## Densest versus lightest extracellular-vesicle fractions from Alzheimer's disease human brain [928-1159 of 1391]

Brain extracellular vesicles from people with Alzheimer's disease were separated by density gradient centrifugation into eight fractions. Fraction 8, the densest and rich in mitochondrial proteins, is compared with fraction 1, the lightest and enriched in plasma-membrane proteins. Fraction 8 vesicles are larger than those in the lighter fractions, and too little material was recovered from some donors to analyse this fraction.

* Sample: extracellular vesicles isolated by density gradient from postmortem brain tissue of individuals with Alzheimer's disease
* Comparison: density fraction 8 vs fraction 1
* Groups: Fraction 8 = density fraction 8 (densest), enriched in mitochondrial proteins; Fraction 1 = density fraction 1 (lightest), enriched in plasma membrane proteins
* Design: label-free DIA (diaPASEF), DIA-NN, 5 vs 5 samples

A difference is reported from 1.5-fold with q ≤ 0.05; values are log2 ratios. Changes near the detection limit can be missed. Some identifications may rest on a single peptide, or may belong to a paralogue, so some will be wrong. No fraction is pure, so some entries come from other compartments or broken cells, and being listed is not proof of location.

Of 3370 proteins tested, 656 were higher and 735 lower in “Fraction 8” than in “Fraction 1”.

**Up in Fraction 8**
* LLGL1 (Lethal(2) giant larvae protein homolog 1)  +1.7, q=0.004
* MAIP1 (m-AAA protease-interacting protein 1, mitochondrial)  +1.7, q=0.02
* DYNC1H1 (Cytoplasmic dynein 1 heavy chain 1)  +1.7, q=0.002
* BRSK2 (Serine/threonine-protein kinase BRSK2)  +1.7, q=0.04
* GAD2 (Glutamate decarboxylase 2)  +1.7, q=0.005
* RNASET2 (Ribonuclease T2)  +1.7, q=0.03
* PURA (Transcriptional activator protein Pur-alpha)  +1.7, q=0.004
* RPS19 (Small ribosomal subunit protein eS19)  +1.7, q=0.009
* FAAH (Fatty-acid amide hydrolase 1)  +1.7, q=0.007
* MDH2 (Malate dehydrogenase, mitochondrial)  +1.7, q=0.007
* RPL4 (Large ribosomal subunit protein uL4)  +1.7, q=0.001
* CISD2 (CDGSH iron-sulfur domain-containing protein 2)  +1.7, q=0.005
* ENDOD1 (Endonuclease domain-containing 1 protein)  +1.7, q=0.003
* CHMP3 (Charged multivesicular body protein 3)  +1.7, q=0.03
* TTC7B (Tetratricopeptide repeat protein 7B)  +1.6, q=0.01
* SRR (Serine racemase)  +1.6, q=0.02
* ATL1 (Atlastin-1)  +1.6, q=0.007
* SBF1 (Myotubularin-related protein 5)  +1.6, q=0.005
* SLC4A7 (Sodium bicarbonate cotransporter 3)  +1.6, q=0.03
* SLC12A5 (Solute carrier family 12 member 5)  +1.6, q=0.006
* RPS18 (Small ribosomal subunit protein uS13)  +1.6, q=0.006
* AGFG1 (Arf-GAP domain and FG repeat-containing protein 1)  +1.6, q=0.03
* HACD2 (Very-long-chain (3R)-3-hydroxyacyl-CoA dehydratase 2)  +1.6, q=0.02
* TUBB2A/TUBB2B (Tubulin beta-2A chain)  +1.6, q=0.002
* NIPSNAP2 (Protein NipSnap homolog 2)  +1.6, q=0.002
* WASHC5 (WASH complex subunit 5)  +1.6, q=0.02
* NT5DC3 (5'-nucleotidase domain-containing protein 3)  +1.6, q=0.004
* SNRPD3 (Small nuclear ribonucleoprotein Sm D3)  +1.6, q=0.03
* DARS2 (Aspartate--tRNA ligase, mitochondrial)  +1.6, q=0.05
* EFR3B (Protein EFR3 homolog B)  +1.6, q=0.02
* CSE1L (Exportin-2)  +1.6, q=0.02
* RPS15A (Small ribosomal subunit protein uS8)  +1.6, q=0.007
* HTT (Huntingtin)  +1.6, q=0.03
* ACADSB (Short/branched chain specific acyl-CoA dehydrogenase, mitochondrial)  +1.6, q=0.004
* ARL6IP1 (ADP-ribosylation factor-like protein 6-interacting protein 1)  +1.6, q=0.002
* CAAP1 (Caspase activity and apoptosis inhibitor 1)  +1.6, q=0.03
* ANO10 (Anoctamin-10)  +1.6, q=0.04
* CTNNB1 (Catenin beta-1)  +1.6, q=0.007
* RPL6 (Large ribosomal subunit protein eL6)  +1.6, q=0.01
* CLTB (Clathrin light chain B)  +1.6, q=0.02
* RPL23 (Large ribosomal subunit protein uL14)  +1.6, q=0.04
* RPS2 (Small ribosomal subunit protein uS5)  +1.6, q=0.007
* POMGNT2 (Protein O-linked-mannose beta-1,4-N-acetylglucosaminyltransferase 2)  +1.6, q=0.006
* TUBA4A/TUBA8 (Tubulin alpha-4A chain)  +1.6, q=0.004
* TMT1A (Thiol S-methyltransferase TMT1A)  +1.6, q=0.002
* RPL18 (Large ribosomal subunit protein eL18)  +1.6, q=0.005
* TMX4 (Thioredoxin-related transmembrane protein 4)  +1.6, q=0.003
* PPIF (Peptidyl-prolyl cis-trans isomerase F, mitochondrial)  +1.6, q=0.008
* ITPR1 (Inositol 1,4,5-trisphosphate-gated calcium channel ITPR1)  +1.6, q=0.05
* GRIA1/GRIA2/GRIA3 (Glutamate receptor 1)  +1.5, q=0.01
* TMED9 (Transmembrane emp24 domain-containing protein 9)  +1.5, q=0.002
* GDPD1 (Lysophospholipase D GDPD1)  +1.5, q=0.02
* LMAN1 (Protein ERGIC-53)  +1.5, q=0.02
* PDIA6 (Protein disulfide-isomerase A6)  +1.5, q=0.003
* DDX1 (ATP-dependent RNA helicase DDX1)  +1.5, q=0.04
* FXN (Frataxin, mitochondrial)  +1.5, q=0.05
* GSTM3 (Glutathione S-transferase Mu 3)  +1.5, q=0.004
* GNAZ (Guanine nucleotide-binding protein G(z) subunit alpha)  +1.5, q=0.01
* SEC62 (Translocation protein SEC62)  +1.5, q=0.007
* ME2 (NAD-dependent malic enzyme, mitochondrial)  +1.5, q=0.03
* RPS5 (Small ribosomal subunit protein uS7)  +1.5, q=0.009
* CRAT (Carnitine O-acetyltransferase)  +1.5, q=0.007
* RACK1 (Small ribosomal subunit protein RACK1)  +1.5, q=0.006
* CSNK2A2 (Casein kinase II subunit alpha')  +1.5, q=0.01
* PDIA3 (Protein disulfide-isomerase A3)  +1.5, q=0.001
* CYB5B (Cytochrome b5 type B)  +1.5, q=0.04
* SCYL2 (SCY1-like protein 2)  +1.5, q=0.03
* ERLIN2 (Erlin-2)  +1.5, q=0.004
* LIN7A/LIN7C (Protein lin-7 homolog A)  +1.5, q=0.02
* AGPAT3 (1-acyl-sn-glycerol-3-phosphate acyltransferase gamma)  +1.5, q=0.02
* FIS1 (Mitochondrial fission 1 protein)  +1.5, q=0.003
* APCS (Serum amyloid P-component)  +1.5, q=0.01
* IQSEC1 (IQ motif and SEC7 domain-containing protein 1)  +1.5, q=0.01
* PTGES3 (Prostaglandin E synthase 3)  +1.5, q=0.006
* RRAGA (Ras-related GTP-binding protein A)  +1.5, q=0.03
* HNRNPA1 (Heterogeneous nuclear ribonucleoprotein A1)  +1.5, q=0.04
* EXOC2 (Exocyst complex component 2)  +1.5, q=0.01
* HSD17B10 (3-hydroxyacyl-CoA dehydrogenase type-2)  +1.5, q=0.005
* YES1 (Tyrosine-protein kinase Yes)  +1.5, q=0.03
* BCAP29 (B-cell receptor-associated protein 29)  +1.5, q=0.02
* PHYHIPL (Phytanoyl-CoA hydroxylase-interacting protein-like)  +1.5, q=0.03
* VAMP5 (Vesicle-associated membrane protein 5)  +1.4, q=0.02
* PCYOX1 (Prenylcysteine oxidase 1)  +1.4, q=0.003
* NSDHL (Sterol-4-alpha-carboxylate 3-dehydrogenase, decarboxylating)  +1.4, q=0.02
* FKBP2 (Peptidyl-prolyl cis-trans isomerase FKBP2)  +1.4, q=0.01
* EXOC7 (Exocyst complex component 7)  +1.4, q=0.02
* PCCB (Propionyl-CoA carboxylase beta chain, mitochondrial)  +1.4, q=0.02
* SDCBP (Syntenin-1)  +1.4, q=0.006
* GATD3 (Glutamine amidotransferase-like class 1 domain-containing protein 3, mitochondrial)  +1.4, q=0.02
* WDR1 (WD repeat-containing protein 1)  +1.4, q=0.04
* FBXO2 (F-box only protein 2)  +1.4, q=0.03
* DHRS7 (Dehydrogenase/reductase SDR family member 7)  +1.4, q=0.01
* UBA1 (Ubiquitin-like modifier-activating enzyme 1)  +1.4, q=0.02
* FECH (Ferrochelatase, mitochondrial)  +1.4, q=0.01
* VPS52 (Vacuolar protein sorting-associated protein 52 homolog)  +1.4, q=0.02
* ATP1B2 (Sodium/potassium-transporting ATPase subunit beta-2)  +1.4, q=0.002
* BCAP31 (B-cell receptor-associated protein 31)  +1.4, q=0.007
* SCP2 (Sterol carrier protein 2)  +1.4, q=0.04
* PDXK (Pyridoxal kinase)  +1.4, q=0.02
* MYO5C/MYO5B/MYO5A (Unconventional myosin-Vc)  +1.4, q=0.05
* EHD1/EHD3 (EH domain-containing protein 1)  +1.4, q=0.01
* GLUD1 (Glutamate dehydrogenase 1, mitochondrial)  +1.4, q=0.005
* TOMM70 (Mitochondrial import receptor subunit TOM70)  +1.4, q=0.03
* EIF4A1/EIF4A2 (Eukaryotic initiation factor 4A-I)  +1.4, q=0.004
* TOM1L2 (TOM1-like protein 2)  +1.4, q=0.05
* HYOU1 (Hypoxia up-regulated protein 1)  +1.4, q=0.003
* MAPRE2 (Microtubule-associated protein RP/EB family member 2)  +1.3, q=0.04
* RAP1GAP (Rap1 GTPase-activating protein 1)  +1.3, q=0.04
* ABHD16A (Phosphatidylserine lipase ABHD16A)  +1.3, q=0.04
* MYO5A (Unconventional myosin-Va)  +1.3, q=0.002
* ACAD8 (Isobutyryl-CoA dehydrogenase, mitochondrial)  +1.3, q=0.03
* SLC6A9 (Sodium- and chloride-dependent glycine transporter 1)  +1.3, q=0.006
* ALDH3A2 (Aldehyde dehydrogenase family 3 member A2)  +1.3, q=0.03
* PI4KA (Phosphatidylinositol 4-kinase alpha)  +1.3, q=0.007
* KARS1 (Lysine--tRNA ligase)  +1.3, q=0.05
* ILVBL (2-hydroxyacyl-CoA lyase 2)  +1.3, q=0.01

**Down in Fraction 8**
* NRCAM (Neuronal cell adhesion molecule)  -1.4, q=0.004
* FRRS1L (DOMON domain-containing protein FRRS1L)  -1.4, q=0.007
* APOB (Apolipoprotein B-100)  -1.4, q=0.03
* SYT1 (Synaptotagmin-1)  -1.3, q=0.003
* LAP3 (Cytosol aminopeptidase)  -1.3, q=0.01
* CAPG (Macrophage-capping protein)  -1.3, q=0.01
* S100A16 (Protein S100-A16)  -1.3, q=0.05
* IGHG3 (Immunoglobulin heavy constant gamma 3)  -1.3, q=0.007
* NAE1 (NEDD8-activating enzyme E1 regulatory subunit)  -1.3, q=0.007
* RFTN2 (Raftlin-2)  -1.3, q=0.007
* RAC1 (Ras-related C3 botulinum toxin substrate 1)  -1.3, q=0.003
* MAP1LC3A (Microtubule-associated protein 1 light chain 3 alpha)  -1.3, q=0.005
* FDPS (Farnesyl pyrophosphate synthase)  -1.3, q=0.01
* PSME1 (Proteasome activator complex subunit 1)  -1.3, q=0.03
* BIN1/AMPH (Myc box-dependent-interacting protein 1)  -1.3, q=0.01
* ALDH1L2 (Mitochondrial 10-formyltetrahydrofolate dehydrogenase)  -1.3, q=0.04
* KCTD8 (BTB/POZ domain-containing protein KCTD8)  -1.3, q=0.01
* ITGA2 (Integrin alpha-2)  -1.3, q=0.01
* GSTO1 (Glutathione S-transferase omega-1)  -1.3, q=0.002
* ST13 (Hsc70-interacting protein)  -1.3, q=0.005
* DYNLT3 (Dynein light chain Tctex-type 3)  -1.3, q=0.006
* FABP7 (Fatty acid-binding protein, brain)  -1.3, q=0.01
* GRM2 (Metabotropic glutamate receptor 2)  -1.3, q=0.006
* LDHB (L-lactate dehydrogenase B chain)  -1.3, q=0.004
* UGP2 (UTP--glucose-1-phosphate uridylyltransferase)  -1.3, q=0.006
* PLCXD3 (PI-PLC X domain-containing protein 3)  -1.3, q=0.02
* GNG3 (Guanine nucleotide-binding protein G(I)/G(S)/G(O) subunit gamma-3)  -1.3, q=0.02
* ISYNA1 (Inositol-3-phosphate synthase 1)  -1.3, q=0.008
* PSMA1 (Proteasome subunit alpha type-1)  -1.3, q=0.03
* IGSF8 (Immunoglobulin superfamily member 8)  -1.3, q=0.004
* HPCAL4 (Hippocalcin-like protein 4)  -1.3, q=0.005
* VSNL1 (Visinin-like protein 1)  -1.3, q=0.007
* TIPRL (TIP41-like protein)  -1.3, q=0.01
* VCP (Transitional endoplasmic reticulum ATPase)  -1.3, q=0.002
* BST2 (Bone marrow stromal antigen 2)  -1.3, q=0.02
* FTO (Alpha-ketoglutarate-dependent dioxygenase FTO)  -1.3, q=0.04
* PTPRD (Receptor-type tyrosine-protein phosphatase delta)  -1.3, q=0.02
* DLG1 (Disks large homolog 1)  -1.3, q=0.01
* LTA4H (Leukotriene A-4 hydrolase)  -1.3, q=0.004
* PGM2L1 (Glucose 1,6-bisphosphate synthase)  -1.3, q=0.006
* CFL2 (Cofilin-2)  -1.3, q=0.003
* CAPZA1 (F-actin-capping protein subunit alpha-1)  -1.3, q=0.005
* SBDS (Ribosome maturation protein SBDS)  -1.3, q=0.01
* LINGO1 (Leucine-rich repeat and immunoglobulin-like domain-containing nogo receptor-interacting protein 1)  -1.3, q=0.05
* TUBB3 (Tubulin beta-3 chain)  -1.3, q=0.004
* TESC (Calcineurin B homologous protein 3)  -1.3, q=0.01
* TSN (Translin)  -1.3, q=0.02
* CD200 (OX-2 membrane glycoprotein)  -1.3, q=0.009
* TPI1 (Triosephosphate isomerase)  -1.2, q=0.002
* CHORDC1 (Cysteine and histidine-rich domain-containing protein 1)  -1.2, q=0.04
* TXN (Thioredoxin)  -1.2, q=0.004
* NUDC (Nuclear migration protein nudC)  -1.2, q=0.007
* SLC17A7/SLC17A6 (Vesicular glutamate transporter 1)  -1.2, q=0.02
* SERPINB6 (Serpin B6)  -1.2, q=0.005
* SH3BGRL2 (SH3 domain-binding glutamic acid-rich-like protein 2)  -1.2, q=0.007
* NRXN3 (Neurexin-3)  -1.2, q=0.02
* RAB4B (Ras-related protein Rab-4B)  -1.2, q=0.02
* SCN3B (Sodium channel regulatory subunit beta-3)  -1.2, q=0.03
* PKM (Pyruvate kinase PKM)  -1.2, q=0.007
* TPT1 (Translationally-controlled tumor protein)  -1.2, q=0.03
* MAT2A (S-adenosylmethionine synthase isoform type-2)  -1.2, q=0.02
* FKBP1A (Peptidyl-prolyl cis-trans isomerase FKBP1A)  -1.2, q=0.004
* RALA (Ras-related protein Ral-A)  -1.2, q=0.004
* ATP2B2 (Plasma membrane calcium-transporting ATPase 2)  -1.2, q=0.004
* WASF1 (Actin-binding protein WASF1)  -1.2, q=0.05
* PCBD2 (Pterin-4-alpha-carbinolamine dehydratase 2)  -1.2, q=0.04
* GSTP1 (Glutathione S-transferase P)  -1.2, q=0.002
* FXYD6 (FXYD domain-containing ion transport regulator 6)  -1.2, q=0.006
* DKK3 (Dickkopf-related protein 3)  -1.2, q=0.03
* PNP (Purine nucleoside phosphorylase)  -1.2, q=0.01
* TMEM178B (Transmembrane protein 178B)  -1.2, q=0.02
* LSAMP (Limbic system-associated membrane protein)  -1.2, q=0.03
* SH3GL2 (Endophilin-A1)  -1.2, q=0.005
* SEPTIN11 (Septin-11)  -1.2, q=0.008
* PRDX6 (Peroxiredoxin-6)  -1.2, q=0.004
* SH3BGRL3 (SH3 domain-binding glutamic acid-rich-like protein 3)  -1.2, q=0.01
* CARHSP1 (Calcium-regulated heat-stable protein 1)  -1.2, q=0.02
* CADM3 (Cell adhesion molecule 3)  -1.2, q=0.003
* PLS3 (Plastin-3)  -1.2, q=0.01
* SNRPE (Small nuclear ribonucleoprotein E)  -1.2, q=0.04
* RHCG (Ammonium transporter Rh type C)  -1.2, q=0.02
* WIPI2 (WD repeat domain phosphoinositide-interacting protein 2)  -1.2, q=0.04
* CARS1 (Cysteine--tRNA ligase, cytoplasmic)  -1.2, q=0.02
* ATP1A4 (Sodium/potassium-transporting ATPase subunit alpha-4)  -1.2, q=0.04
* GNAI1 (Guanine nucleotide-binding protein G(i) subunit alpha-1)  -1.2, q=0.005
* NME2 (Nucleoside diphosphate kinase B)  -1.2, q=0.02
* DPP7 (Dipeptidyl peptidase 2)  -1.2, q=0.03
* ACTR3B (Actin-related protein 3B)  -1.2, q=0.02
* DDB1 (DNA damage-binding protein 1)  -1.2, q=0.02
* EEF1G (Elongation factor 1-gamma)  -1.2, q=0.02
* APRT (Adenine phosphoribosyltransferase)  -1.2, q=0.02
* ITGA5 (Integrin alpha-5)  -1.2, q=0.05
* NCAM2 (Neural cell adhesion molecule 2)  -1.2, q=0.005
* RAB5B (Ras-related protein Rab-5B)  -1.2, q=0.03
* APOA1 (Apolipoprotein A-I)  -1.2, q=0.04
* FGA (Fibrinogen alpha chain)  -1.2, q=0.02
* CNTN1 (Contactin-1)  -1.2, q=0.004
* SEPTIN5 (Septin-5)  -1.1, q=0.01
* ITGA7 (Integrin alpha-7)  -1.1, q=0.01
* FLNC (Filamin-C)  -1.1, q=0.01
* TF (Serotransferrin)  -1.1, q=0.007
* SRP14 (Signal recognition particle 14 kDa protein)  -1.1, q=0.05
* HP (Haptoglobin)  -1.1, q=0.03
* ADPRS (ADP-ribosylhydrolase ARH3)  -1.1, q=0.02
* MSN (Moesin)  -1.1, q=0.01
* PCLO (Protein piccolo)  -1.1, q=0.02
* TXNDC17 (Thioredoxin domain-containing protein 17)  -1.1, q=0.009
* PEA15 (Astrocytic phosphoprotein PEA-15)  -1.1, q=0.007
* BPGM (Bisphosphoglycerate mutase)  -1.1, q=0.02
* SEPTIN7 (Septin-7)  -1.1, q=0.008
* PGD (6-phosphogluconate dehydrogenase, decarboxylating)  -1.1, q=0.006
* PSMB8 (Proteasome subunit beta type-8)  -1.1, q=0.03
* PARK7 (Parkinson disease protein 7)  -1.1, q=0.008
* RAB8B (Ras-related protein Rab-8B)  -1.1, q=0.004
* STX12 (Syntaxin-12)  -1.1, q=0.02
* RAB35 (Ras-related protein Rab-35)  -1.1, q=0.006